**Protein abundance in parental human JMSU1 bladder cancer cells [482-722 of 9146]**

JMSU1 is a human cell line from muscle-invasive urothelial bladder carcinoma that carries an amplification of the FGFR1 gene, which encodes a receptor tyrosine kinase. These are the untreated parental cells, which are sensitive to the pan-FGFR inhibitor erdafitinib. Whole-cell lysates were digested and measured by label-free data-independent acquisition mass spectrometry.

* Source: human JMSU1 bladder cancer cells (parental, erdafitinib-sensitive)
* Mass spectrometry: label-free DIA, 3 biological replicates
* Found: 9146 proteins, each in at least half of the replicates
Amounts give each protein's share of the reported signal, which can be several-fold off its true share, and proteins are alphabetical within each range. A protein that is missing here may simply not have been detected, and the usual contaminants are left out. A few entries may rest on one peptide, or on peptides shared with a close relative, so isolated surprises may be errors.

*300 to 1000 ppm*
{"Symbol": "CCT3", "Accession": "P49368", "Protein": "T-complex protein 1 subunit gamma"}
{"Symbol": "CD47", "Accession": "Q08722", "Protein": "Leukocyte surface antigen CD47"}
{"Symbol": "DGKA", "Accession": "P23743", "Protein": "Diacylglycerol kinase alpha"}
{"Symbol": "DHX37", "Accession": "Q8IY37", "Protein": "Probable ATP-dependent RNA helicase DHX37"}
{"Symbol": "DST", "Accession": "Q03001", "Protein": "Dystonin"}
{"Symbol": "FAM114A2", "Accession": "Q9NRY5", "Protein": "Protein FAM114A2"}
{"Symbol": "IARS2", "Accession": "Q9NSE4", "Protein": "Isoleucine--tRNA ligase, mitochondrial"}
{"Symbol": "MYL6", "Accession": "P60660", "Protein": "Myosin light polypeptide 6"}
{"Symbol": "PARP1", "Accession": "P09874", "Protein": "Poly [ADP-ribose] polymerase 1"}
{"Symbol": "PDXDC1", "Accession": "Q6P996", "Protein": "Pyridoxal-dependent decarboxylase domain-containing protein 1"}
{"Symbol": "PNPO", "Accession": "Q9NVS9", "Protein": "Pyridoxine-5'-phosphate oxidase"}
{"Symbol": "POLR3K", "Accession": "Q9Y2Y1", "Protein": "DNA-directed RNA polymerase III subunit RPC10"}
{"Symbol": "PRKDC", "Accession": "P78527", "Protein": "DNA-dependent protein kinase catalytic subunit"}
{"Symbol": "PSMB1", "Accession": "P20618", "Protein": "Proteasome subunit beta type-1"}
{"Symbol": "PTBP1", "Accession": "P26599", "Protein": "Polypyrimidine tract-binding protein 1"}
{"Symbol": "RNF7", "Accession": "Q9UBF6", "Protein": "RING-box protein 2"}
{"Symbol": "TBCA", "Accession": "O75347", "Protein": "Tubulin-specific chaperone A"}
{"Symbol": "TJP1", "Accession": "Q07157", "Protein": "Tight junction protein 1"}
{"Symbol": "UBTF", "Accession": "P17480", "Protein": "Nucleolar transcription factor 1"}

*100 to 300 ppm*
{"Gene name": "AARS1", "Accession": "P49588", "Description": "Alanine--tRNA ligase, cytoplasmic"}
{"Gene name": "AARS2", "Accession": "Q5JTZ9", "Description": "Alanine--tRNA ligase, mitochondrial"}
{"Gene name": "ABCF2", "Accession": "Q9UG63", "Description": "ATP-binding cassette sub-family F member 2"}
{"Gene name": "ABCF3", "Accession": "Q9NUQ8", "Description": "ATP-binding cassette sub-family F member 3"}
{"Gene name": "ABRAXAS1", "Accession": "Q6UWZ7", "Description": "BRCA1-A complex subunit Abraxas 1"}
{"Gene name": "ABTB1", "Accession": "Q969K4", "Description": "Ankyrin repeat and BTB/POZ domain-containing protein 1"}
{"Gene name": "ACADVL", "Accession": "P49748", "Description": "Very long-chain specific acyl-CoA dehydrogenase, mitochondrial"}
{"Gene name": "ADAM17", "Accession": "P78536", "Description": "Disintegrin and metalloproteinase domain-containing protein 17"}
{"Gene name": "AHCY", "Accession": "P23526", "Description": "Adenosylhomocysteinase"}
{"Gene name": "AHNAK2", "Accession": "Q8IVF2", "Description": "Protein AHNAK2"}
{"Gene name": "AKAP17A", "Accession": "Q02040", "Description": "A-kinase anchor protein 17A"}
{"Gene name": "AKAP9", "Accession": "Q99996", "Description": "A-kinase anchor protein 9"}
{"Gene name": "ANKFY1", "Accession": "Q9P2R3", "Description": "Rabankyrin-5"}
{"Gene name": "ANXA6", "Accession": "P08133", "Description": "Annexin A6"}
{"Gene name": "APLP2", "Accession": "Q06481", "Description": "Amyloid beta precursor like protein 2"}
{"Gene name": "ARPC2", "Accession": "O15144", "Description": "Actin-related protein 2/3 complex subunit 2"}
{"Gene name": "ATL3", "Accession": "Q6DD88", "Description": "Atlastin-3"}
{"Gene name": "ATM", "Accession": "Q13315", "Description": "Serine-protein kinase ATM"}
{"Gene name": "ATP1A1", "Accession": "P05023", "Description": "Sodium/potassium-transporting ATPase subunit alpha-1"}
{"Gene name": "ATP2A2", "Accession": "P16615", "Description": "Sarcoplasmic/endoplasmic reticulum calcium ATPase 2"}
{"Gene name": "ATXN2", "Accession": "Q99700", "Description": "Ataxin-2"}
{"Gene name": "BAG6", "Accession": "P46379", "Description": "Large proline-rich protein BAG6"}
{"Gene name": "BAIAP2L1", "Accession": "Q9UHR4", "Description": "BAR/IMD domain-containing adapter protein 2-like 1"}
{"Gene name": "BCR", "Accession": "P11274", "Description": "Breakpoint cluster region protein"}
{"Gene name": "BIN1", "Accession": "O00499", "Description": "Myc box-dependent-interacting protein 1"}
{"Gene name": "BLM", "Accession": "P54132", "Description": "RecQ-like DNA helicase BLM"}
{"Gene name": "BRF1", "Accession": "Q92994", "Description": "Transcription factor IIIB 90 kDa subunit"}
{"Gene name": "BZW2", "Accession": "Q9Y6E2", "Description": "eIF5-mimic protein 1"}
{"Gene name": "CAD", "Accession": "P27708", "Description": "Multifunctional protein CAD"}
{"Gene name": "CAMK1", "Accession": "Q14012", "Description": "Calcium/calmodulin-dependent protein kinase type 1"}
{"Gene name": "CAPZA1", "Accession": "P52907", "Description": "F-actin-capping protein subunit alpha-1"}
{"Gene name": "CAST", "Accession": "P20810", "Description": "Calpastatin"}
{"Gene name": "CC2D1B", "Accession": "Q5T0F9", "Description": "Coiled-coil and C2 domain-containing protein 1B"}
{"Gene name": "CD151", "Accession": "P48509", "Description": "CD151 antigen"}
{"Gene name": "CDK5RAP1", "Accession": "Q96SZ6", "Description": "Mitochondrial tRNA methylthiotransferase CDK5RAP1"}
{"Gene name": "CHAF1A", "Accession": "Q13111", "Description": "Chromatin assembly factor 1 subunit A"}
{"Gene name": "CHD2", "Accession": "O14647", "Description": "Chromodomain-helicase-DNA-binding protein 2"}
{"Gene name": "CHEK2", "Accession": "O96017", "Description": "Serine/threonine-protein kinase Chk2"}
{"Gene name": "CHMP4A", "Accession": "Q9BY43", "Description": "Charged multivesicular body protein 4a"}
{"Gene name": "CHMP4B", "Accession": "Q9H444", "Description": "Charged multivesicular body protein 4b"}
{"Gene name": "CKB", "Accession": "P12277", "Description": "Creatine kinase B-type"}
{"Gene name": "CLIC4", "Accession": "Q9Y696", "Description": "Chloride intracellular channel protein 4"}
{"Gene name": "COPS4", "Accession": "Q9BT78", "Description": "COP9 signalosome complex subunit 4"}
{"Gene name": "CPT1C", "Accession": "Q8TCG5", "Description": "Palmitoyl thioesterase CPT1C"}
{"Gene name": "CRNKL1", "Accession": "Q9BZJ0", "Description": "Crooked neck-like protein 1"}
{"Gene name": "CSNK1A1", "Accession": "P48729", "Description": "Casein kinase I isoform alpha"}
{"Gene name": "CTNNA1", "Accession": "P35221", "Description": "Catenin alpha-1"}
{"Gene name": "DCAF16", "Accession": "Q9NXF7", "Description": "DDB1- and CUL4-associated factor 16"}
{"Gene name": "DHX30", "Accession": "Q7L2E3", "Description": "ATP-dependent RNA helicase DHX30"}
{"Gene name": "DHX9", "Accession": "Q08211", "Description": "ATP-dependent RNA helicase A"}
{"Gene name": "DICER1", "Accession": "Q9UPY3", "Description": "Endoribonuclease Dicer"}
{"Gene name": "DKC1", "Accession": "O60832", "Description": "H/ACA ribonucleoprotein complex subunit DKC1"}
{"Gene name": "DLST", "Accession": "P36957", "Description": "Dihydrolipoyllysine-residue succinyltransferase component of 2-oxoglutarate dehydrogenase complex, mitochondrial"}
{"Gene name": "DNAJC11", "Accession": "Q9NVH1", "Description": "DnaJ homolog subfamily C member 11"}
{"Gene name": "DNTTIP2", "Accession": "Q5QJE6", "Description": "Deoxynucleotidyltransferase terminal-interacting protein 2"}
{"Gene name": "DRG1", "Accession": "Q9Y295", "Description": "Developmentally-regulated GTP-binding protein 1"}
{"Gene name": "E2F4", "Accession": "Q16254", "Description": "Transcription factor E2F4"}
{"Gene name": "ECE1", "Accession": "P42892", "Description": "Endothelin-converting enzyme 1"}
{"Gene name": "EDF1", "Accession": "O60869", "Description": "Endothelial differentiation-related factor 1"}
{"Gene name": "EEF1B2", "Accession": "P24534", "Description": "Elongation factor 1-beta"}
{"Gene name": "EFTUD2", "Accession": "Q15029", "Description": "116 kDa U5 small nuclear ribonucleoprotein component"}
{"Gene name": "EIF3A", "Accession": "Q14152", "Description": "Eukaryotic translation initiation factor 3 subunit A"}
{"Gene name": "EIF3B", "Accession": "P55884", "Description": "Eukaryotic translation initiation factor 3 subunit B"}
{"Gene name": "EIF4A3", "Accession": "P38919", "Description": "Eukaryotic initiation factor 4A-III"}
{"Gene name": "EIF4G3", "Accession": "O43432", "Description": "Eukaryotic translation initiation factor 4 gamma 3"}
{"Gene name": "EPB41", "Accession": "P11171", "Description": "Protein 4.1"}
{"Gene name": "EPB41L2", "Accession": "O43491", "Description": "Band 4.1-like protein 2"}
{"Gene name": "ERAL1", "Accession": "O75616", "Description": "GTPase Era, mitochondrial"}
{"Gene name": "ERLIN2", "Accession": "O94905", "Description": "Erlin-2"}
{"Gene name": "EXO1", "Accession": "Q9UQ84", "Description": "Exonuclease 1"}
{"Gene name": "EXOG", "Accession": "Q9Y2C4", "Description": "Nuclease EXOG, mitochondrial"}
{"Gene name": "FADS2", "Accession": "O95864", "Description": "Acyl-CoA 6-desaturase"}
{"Gene name": "FAM120A", "Accession": "Q9NZB2", "Description": "Constitutive coactivator of PPAR-gamma-like protein 1"}
{"Gene name": "FBL", "Accession": "P22087", "Description": "rRNA 2'-O-methyltransferase fibrillarin"}
{"Gene name": "FDPS", "Accession": "P14324", "Description": "Farnesyl pyrophosphate synthase"}
{"Gene name": "FKBP1A", "Accession": "P62942", "Description": "Peptidyl-prolyl cis-trans isomerase FKBP1A"}
{"Gene name": "FKBP9", "Accession": "O95302", "Description": "Peptidyl-prolyl cis-trans isomerase FKBP9"}
{"Gene name": "FUBP1", "Accession": "Q96AE4", "Description": "Far upstream element-binding protein 1"}
{"Gene name": "FUS", "Accession": "P35637", "Description": "RNA-binding protein FUS"}
{"Gene name": "G6PD", "Accession": "P11413", "Description": "Glucose-6-phosphate 1-dehydrogenase"}
{"Gene name": "GANAB", "Accession": "Q14697", "Description": "Neutral alpha-glucosidase AB"}
{"Gene name": "GBE1", "Accession": "Q04446", "Description": "1,4-alpha-glucan-branching enzyme"}
{"Gene name": "GBF1", "Accession": "Q92538", "Description": "Golgi-specific brefeldin A-resistance guanine nucleotide exchange factor 1"}
{"Gene name": "GDI2", "Accession": "P50395", "Description": "Rab GDP dissociation inhibitor beta"}
{"Gene name": "GGH", "Accession": "Q92820", "Description": "Gamma-glutamyl hydrolase"}
{"Gene name": "GLO1", "Accession": "Q04760", "Description": "Lactoylglutathione lyase"}
{"Gene name": "GMDS", "Accession": "O60547", "Description": "GDP-mannose 4,6 dehydratase"}
{"Gene name": "GOLGA4", "Accession": "Q13439", "Description": "Golgin subfamily A member 4"}
{"Gene name": "GPX4", "Accession": "P36969", "Description": "Phospholipid hydroperoxide glutathione peroxidase GPX4"}
{"Gene name": "GRSF1", "Accession": "Q12849", "Description": "G-rich sequence factor 1"}
{"Gene name": "H1-0", "Accession": "P07305", "Description": "Histone H1.0"}
{"Gene name": "HCFC1", "Accession": "P51610", "Description": "Host cell factor 1"}
{"Gene name": "HEATR5B", "Accession": "Q9P2D3", "Description": "HEAT repeat-containing protein 5B"}
{"Gene name": "HNRNPD", "Accession": "Q14103", "Description": "Heterogeneous nuclear ribonucleoprotein D0"}
{"Gene name": "HNRNPH3", "Accession": "P31942", "Description": "Heterogeneous nuclear ribonucleoprotein H3"}
{"Gene name": "HNRNPL", "Accession": "P14866", "Description": "Heterogeneous nuclear ribonucleoprotein L"}
{"Gene name": "HNRNPR", "Accession": "O43390", "Description": "Heterogeneous nuclear ribonucleoprotein R"}
{"Gene name": "HSD17B12", "Accession": "Q53GQ0", "Description": "Very-long-chain 3-oxoacyl-CoA reductase"}
{"Gene name": "HSPA1L", "Accession": "P34931", "Description": "Heat shock 70 kDa protein 1-like"}
{"Gene name": "HSPA4", "Accession": "P34932", "Description": "Heat shock 70 kDa protein 4"}
{"Gene name": "HSPG2", "Accession": "P98160", "Description": "Basement membrane-specific heparan sulfate proteoglycan core protein"}
{"Gene name": "HUWE1", "Accession": "Q7Z6Z7", "Description": "E3 ubiquitin-protein ligase HUWE1"}
{"Gene name": "ISYNA1", "Accession": "Q9NPH2", "Description": "Inositol-3-phosphate synthase 1"}
{"Gene name": "KCTD9", "Accession": "Q7L273", "Description": "BTB/POZ domain-containing protein KCTD9"}
{"Gene name": "KHSRP", "Accession": "Q92945", "Description": "Far upstream element-binding protein 2"}
{"Gene name": "KIF5B", "Accession": "P33176", "Description": "Kinesin-1 heavy chain"}
{"Gene name": "KLHDC4", "Accession": "Q8TBB5", "Description": "Kelch domain-containing protein 4"}
{"Gene name": "LAP3", "Accession": "P28838", "Description": "Cytosol aminopeptidase"}
{"Gene name": "LMNB1", "Accession": "P20700", "Description": "Lamin-B1"}
{"Gene name": "MAP4", "Accession": "P27816", "Description": "Microtubule-associated protein 4"}
{"Gene name": "MAPK14", "Accession": "Q16539", "Description": "Mitogen-activated protein kinase 14"}
{"Gene name": "MAPK3", "Accession": "P27361", "Description": "Mitogen-activated protein kinase 3"}
{"Gene name": "MAPKAPK2", "Accession": "P49137", "Description": "MAP kinase-activated protein kinase 2"}
{"Gene name": "MATR3", "Accession": "P43243", "Description": "Matrin-3"}
{"Gene name": "MED20", "Accession": "Q9H944", "Description": "Mediator of RNA polymerase II transcription subunit 20"}
{"Gene name": "MINK1", "Accession": "Q8N4C8", "Description": "Misshapen-like kinase 1"}
{"Gene name": "MPG", "Accession": "P29372", "Description": "DNA-3-methyladenine glycosylase"}
{"Gene name": "MPRIP", "Accession": "Q6WCQ1", "Description": "Myosin phosphatase Rho-interacting protein"}
{"Gene name": "MRPS22", "Accession": "P82650", "Description": "Small ribosomal subunit protein mS22"}
{"Gene name": "MRPS5", "Accession": "P82675", "Description": "Small ribosomal subunit protein uS5m"}
{"Gene name": "MYL9", "Accession": "P24844", "Description": "Myosin regulatory light polypeptide 9"}
{"Gene name": "MYLK", "Accession": "Q15746", "Description": "Myosin light chain kinase, smooth muscle"}
{"Gene name": "MYPN", "Accession": "Q86TC9", "Description": "Myopalladin"}
{"Gene name": "NAPG", "Accession": "Q99747", "Description": "Gamma-soluble NSF attachment protein"}
{"Gene name": "NASP", "Accession": "P49321", "Description": "Nuclear autoantigenic sperm protein"}
{"Gene name": "NBN", "Accession": "O60934", "Description": "Nibrin"}
{"Gene name": "NIN", "Accession": "Q8N4C6", "Description": "Ninein"}
{"Gene name": "NQO1", "Accession": "P15559", "Description": "NAD(P)H dehydrogenase [quinone] 1"}
{"Gene name": "NRDC", "Accession": "O43847", "Description": "Nardilysin"}
{"Gene name": "NSUN2", "Accession": "Q08J23", "Description": "RNA cytosine C(5)-methyltransferase NSUN2"}
{"Gene name": "NUDC", "Accession": "Q9Y266", "Description": "Nuclear migration protein nudC"}
{"Gene name": "PARD6A", "Accession": "Q9NPB6", "Description": "Partitioning defective 6 homolog alpha"}
{"Gene name": "PARVB", "Accession": "Q9HBI1", "Description": "Beta-parvin"}
{"Gene name": "PCBP2", "Accession": "Q15366", "Description": "Poly(rC)-binding protein 2"}
{"Gene name": "PCNA", "Accession": "P12004", "Description": "Proliferating cell nuclear antigen"}
{"Gene name": "PGK1", "Accession": "P00558", "Description": "Phosphoglycerate kinase 1"}
{"Gene name": "PHLDB2", "Accession": "Q86SQ0", "Description": "Pleckstrin homology-like domain family B member 2"}
{"Gene name": "PIP5K1A", "Accession": "Q99755", "Description": "Phosphatidylinositol 4-phosphate 5-kinase type-1 alpha"}
{"Gene name": "PITPNM1", "Accession": "O00562", "Description": "Membrane-associated phosphatidylinositol transfer protein 1"}
{"Gene name": "PKD2", "Accession": "Q13563", "Description": "Polycystin-2"}
{"Gene name": "PLCG1", "Accession": "P19174", "Description": "1-phosphatidylinositol 4,5-bisphosphate phosphodiesterase gamma-1"}
{"Gene name": "PLEKHA5", "Accession": "Q9HAU0", "Description": "Pleckstrin homology domain-containing family A member 5"}
{"Gene name": "PLGRKT", "Accession": "Q9HBL7", "Description": "Plasminogen receptor (KT)"}
{"Gene name": "PLP2", "Accession": "Q04941", "Description": "Proteolipid protein 2"}
{"Gene name": "PLPP1", "Accession": "O14494", "Description": "Phospholipid phosphatase 1"}
{"Gene name": "PMPCB", "Accession": "O75439", "Description": "Mitochondrial-processing peptidase subunit beta"}
{"Gene name": "PMS1", "Accession": "P54277", "Description": "PMS1 protein homolog 1"}
{"Gene name": "PNPLA8", "Accession": "Q9NP80", "Description": "Calcium-independent phospholipase A2-gamma"}
{"Gene name": "POLDIP2", "Accession": "Q9Y2S7", "Description": "Polymerase delta-interacting protein 2"}
{"Gene name": "POLR1D", "Accession": "P0DPB6", "Description": "DNA-directed RNA polymerases I and III subunit RPAC2"}
{"Gene name": "POLR2M", "Accession": "P0CAP2", "Description": "DNA-directed RNA polymerase II subunit GRINL1A"}
{"Gene name": "PRPF19", "Accession": "Q9UMS4", "Description": "Pre-mRNA-processing factor 19"}
{"Gene name": "PRPS2", "Accession": "P11908", "Description": "Ribose-phosphate pyrophosphokinase 2"}
{"Gene name": "PSAT1", "Accession": "Q9Y617", "Description": "Phosphoserine aminotransferase"}
{"Gene name": "PSMD1", "Accession": "Q99460", "Description": "26S proteasome non-ATPase regulatory subunit 1"}
{"Gene name": "PSMD3", "Accession": "O43242", "Description": "26S proteasome non-ATPase regulatory subunit 3"}
{"Gene name": "PYCARD", "Accession": "Q9ULZ3", "Description": "Apoptosis-associated speck-like protein containing a CARD"}
{"Gene name": "RAB13", "Accession": "P51153", "Description": "Ras-related protein Rab-13"}
{"Gene name": "RAB15", "Accession": "P59190", "Description": "Ras-related protein Rab-15"}
{"Gene name": "RAD54B", "Accession": "Q9Y620", "Description": "DNA repair and recombination protein RAD54B"}
{"Gene name": "RAF1", "Accession": "P04049", "Description": "RAF proto-oncogene serine/threonine-protein kinase"}
{"Gene name": "RBM25", "Accession": "P49756", "Description": "RNA-binding protein 25"}
{"Gene name": "RBM34", "Accession": "P42696", "Description": "RNA-binding protein 34"}
{"Gene name": "RFC1", "Accession": "P35251", "Description": "Replication factor C subunit 1"}
{"Gene name": "RFC3", "Accession": "P40938", "Description": "Replication factor C subunit 3"}
{"Gene name": "RFX1", "Accession": "P22670", "Description": "MHC class II regulatory factor RFX1"}
{"Gene name": "RNF144B", "Accession": "Q7Z419", "Description": "E3 ubiquitin-protein ligase RNF144B"}
{"Gene name": "RPAP1", "Accession": "Q9BWH6", "Description": "RNA polymerase II-associated protein 1"}
{"Gene name": "RPL10", "Accession": "P27635", "Description": "Large ribosomal subunit protein uL16"}
{"Gene name": "RPL10A", "Accession": "P62906", "Description": "Large ribosomal subunit protein uL1"}
{"Gene name": "RPL24", "Accession": "P83731", "Description": "Large ribosomal subunit protein eL24"}
{"Gene name": "RPL7", "Accession": "P18124", "Description": "Large ribosomal subunit protein uL30"}
{"Gene name": "RPS11", "Accession": "P62280", "Description": "Small ribosomal subunit protein uS17"}
{"Gene name": "RPS12", "Accession": "P25398", "Description": "Small ribosomal subunit protein eS12"}
{"Gene name": "RPS16", "Accession": "P62249", "Description": "Small ribosomal subunit protein uS9"}
{"Gene name": "RPS8", "Accession": "P62241", "Description": "Small ribosomal subunit protein eS8"}
{"Gene name": "RRM1", "Accession": "P23921", "Description": "Ribonucleoside-diphosphate reductase large subunit"}
{"Gene name": "RTTN", "Accession": "Q86VV8", "Description": "Rotatin"}
{"Gene name": "SAP30BP", "Accession": "Q9UHR5", "Description": "SAP30-binding protein"}
{"Gene name": "SEC23IP", "Accession": "Q9Y6Y8", "Description": "SEC23-interacting protein"}
{"Gene name": "SEC63", "Accession": "Q9UGP8", "Description": "Translocation protein SEC63 homolog"}
{"Gene name": "SELENOH", "Accession": "Q8IZQ5", "Description": "Selenoprotein H"}
{"Gene name": "SET", "Accession": "Q01105", "Description": "Protein SET"}
{"Gene name": "SETD7", "Accession": "Q8WTS6", "Description": "Histone-lysine N-methyltransferase SETD7"}
{"Gene name": "SFN", "Accession": "P31947", "Description": "14-3-3 protein sigma"}
{"Gene name": "SLC25A5", "Accession": "P05141", "Description": "ADP/ATP translocase 2"}
{"Gene name": "SMARCE1", "Accession": "Q969G3", "Description": "SWI/SNF-related matrix-associated actin-dependent regulator of chromatin subfamily E member 1"}
{"Gene name": "SMG7", "Accession": "Q92540", "Description": "Nonsense-mediated mRNA decay factor SMG7"}
{"Gene name": "SNRPGP15/SNRPG", "Accession": "A8MWD9", "Description": "Putative small nuclear ribonucleoprotein G-like protein 15"}
{"Gene name": "SNTB2", "Accession": "Q13425", "Description": "Beta-2-syntrophin"}
{"Gene name": "SON", "Accession": "P18583", "Description": "Protein SON"}
{"Gene name": "SPTLC1", "Accession": "O15269", "Description": "Serine palmitoyltransferase 1"}
{"Gene name": "SRRM1", "Accession": "Q8IYB3", "Description": "Serine/arginine repetitive matrix protein 1"}
{"Gene name": "STAG2", "Accession": "Q8N3U4", "Description": "Cohesin subunit SA-2"}
{"Gene name": "SYNE2", "Accession": "Q8WXH0", "Description": "Nesprin-2"}
{"Gene name": "TAF5", "Accession": "Q15542", "Description": "Transcription initiation factor TFIID subunit 5"}
{"Gene name": "TBC1D15", "Accession": "Q8TC07", "Description": "TBC1 domain family member 15"}
{"Gene name": "TBC1D4", "Accession": "O60343", "Description": "TBC1 domain family member 4"}
{"Gene name": "TEDC1", "Accession": "Q86SX3", "Description": "Tubulin epsilon and delta complex protein 1"}
{"Gene name": "TENM3", "Accession": "Q9P273", "Description": "Teneurin-3"}
{"Gene name": "TMED10", "Accession": "P49755", "Description": "Transmembrane emp24 domain-containing protein 10"}
{"Gene name": "TMED2", "Accession": "Q15363", "Description": "Transmembrane emp24 domain-containing protein 2"}
{"Gene name": "TMOD3", "Accession": "Q9NYL9", "Description": "Tropomodulin-3"}
{"Gene name": "TMPO", "Accession": "P42166", "Description": "Lamina-associated polypeptide 2, isoform alpha"}
{"Gene name": "TMSB10", "Accession": "P63313", "Description": "Thymosin beta-10"}
{"Gene name": "TPBG", "Accession": "Q13641", "Description": "Trophoblast glycoprotein"}
{"Gene name": "TPM4", "Accession": "P67936", "Description": "Tropomyosin alpha-4 chain"}
{"Gene name": "TPR", "Accession": "P12270", "Description": "Nucleoprotein TPR"}
{"Gene name": "TRAPPC12", "Accession": "Q8WVT3", "Description": "Trafficking protein particle complex subunit 12"}
{"Gene name": "TRMT2A", "Accession": "Q8IZ69", "Description": "tRNA (uracil-5-)-methyltransferase homolog A"}
{"Gene name": "UBASH3B", "Accession": "Q8TF42", "Description": "Ubiquitin-associated and SH3 domain-containing protein B"}
{"Gene name": "UBE2D3/UBE2D2", "Accession": "P61077", "Description": "Ubiquitin-conjugating enzyme E2 D3"}
{"Gene name": "UBE2E2", "Accession": "Q96LR5", "Description": "Ubiquitin-conjugating enzyme E2 E2"}
{"Gene name": "UBE2N", "Accession": "P61088", "Description": "Ubiquitin-conjugating enzyme E2 N"}
{"Gene name": "USP5", "Accession": "P45974", "Description": "Ubiquitin carboxyl-terminal hydrolase 5"}
{"Gene name": "VCP", "Accession": "P55072", "Description": "Transitional endoplasmic reticulum ATPase"}
{"Gene name": "VPS28", "Accession": "Q9UK41", "Description": "Vacuolar protein sorting-associated protein 28 homolog"}
{"Gene name": "WIZ", "Accession": "O95785", "Description": "Protein Wiz"}
{"Gene name": "XAB2", "Accession": "Q9HCS7", "Description": "Pre-mRNA-splicing factor SYF1"}
{"Gene name": "XRCC6", "Accession": "P12956", "Description": "X-ray repair cross-complementing protein 6"}
{"Gene name": "YWHAH", "Accession": "Q04917", "Description": "14-3-3 protein eta"}
{"Gene name": "ZNF638", "Accession": "Q14966", "Description": "Zinc finger protein 638"}